# fur Ferric uptake regulation protein in Yersinia pestis

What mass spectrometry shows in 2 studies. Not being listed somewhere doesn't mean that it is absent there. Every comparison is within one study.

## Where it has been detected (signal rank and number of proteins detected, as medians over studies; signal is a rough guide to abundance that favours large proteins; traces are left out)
flea proventriculus (Yersinia pestis with Xenopsylla cheopis) | no. 450 of 1300 (1 study)

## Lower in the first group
Yersinia pestis KIM10+ grown in LB broth at 21 °C to mid-exponential phase; hdfR deletion vs wild type, grown at 21 °C: 1.8× (n=5)
Yersinia pestis KIM10+ grown in LB broth at 37 °C to mid-exponential phase; hdfR deletion vs wild type, grown at 37 °C: 1.5× (n=5)